== Rattus norvegicus Myosin-7 (Myh7) ==

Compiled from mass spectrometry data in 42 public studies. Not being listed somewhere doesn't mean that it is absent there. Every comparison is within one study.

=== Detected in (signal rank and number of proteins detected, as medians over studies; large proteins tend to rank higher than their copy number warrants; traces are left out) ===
cardiomyocyte-neuron co-culture  #2 of 2500 (1 study)
primitive heart tube  #9 of 7100 (1 study)
heart  #7 of 2000 (12 studies, middle half 4 to 20)
atrial cardiomyocytes  #12 of 4400 (1 study)
heart ventricle  #9 of 2100 (1 study)
gastrocnemius muscle  #4 of 400 (1 study)
plantaris muscle  #8 of 1100 (1 study)
muscle  #14 of 1400 (1 study)
cardiomyocytes  #28 of 3500 (4 studies, 1 to 57)
skeletal muscle  #27 of 2600 (2 studies, 14 to 40)
heart left ventricle  #32 of 3300 (5 studies, 6 to 97)
tibialis anterior muscle  #26 of 640 (1 study)
right ventricle  #140 of 3200 (2 studies, 2 to 290)
testis  #520 of 4200 (2 studies, 500 to 540)
cardiac fibroblasts  #510 of 2800 (1 study)
left ventricle  #710 of 5400 (1 study)
cochlea  #530 of 2000 (1 study)
lung  #1200 of 7600 (2 studies, 130 to 2300)
left atrium  #1800 of 5600 (1 study)
right atrium  #2100 of 5700 (1 study)
spinal cord  #2600 of 6900 (2 studies, 1100 to 4200)
neurointermediate lobe of pituitary  #5300 of 7800 (1 study)

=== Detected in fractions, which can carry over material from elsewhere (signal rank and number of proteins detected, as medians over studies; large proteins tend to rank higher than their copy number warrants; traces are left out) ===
neonatal ventricular myocytes, culture medium  #1 of 620 (1 study)
cardiomyocytes, membranes and myofilaments  #26 of 1500 (1 study)
right ventricle, mitochondria  #66 of 2500 (1 study)
heart, mitochondria  #38 of 790 (1 study)

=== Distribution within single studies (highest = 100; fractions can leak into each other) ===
right ventricle 100, left ventricle 22, left atrium 4, right atrium 3
skeletal muscle 100, heart 81, brain 1, liver 1, down to spleen 1
skeletal muscle 100, lung 10, testis 3, kidney 2

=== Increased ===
heart tissue of rats | myocardial infarction vs sham operation, 15 days after operation | 4x (n=3)
heart tissue of rats | 15 days vs day of myocardial infarction, untreated | 6x (n=3)
heart primordia of Wistar rat embryos at embryonic day 10.0 | after vs before heartbeat initiation at E10.0 | 2.9x (n=3)
neonatal rat ventricular myocytes in culture | Tbx18 transduction vs GFP transduction | 1.3x (n=5)

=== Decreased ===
ventricular heart tissue of 3-week-old rats | Rbm20 knockout vs wild type | 2.2x (n=8)

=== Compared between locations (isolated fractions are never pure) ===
Rattus norvegicus | cardiac fibroblasts vs cardiomyocytes | 8.2x lower (n=3)
heart tissue of rats | left atrium vs left ventricle | 4.8x lower (n=3)
Rattus norvegicus | lung vs kidney | 4.3x higher (n=4)
Rattus norvegicus | skeletal muscle vs liver, both fresh frozen | 75x higher (n=4)
heart tissue of rats | right atrium vs right ventricle | 23x lower (n=3)
Rattus norvegicus | leg muscle vs kidney | 52x higher (n=4)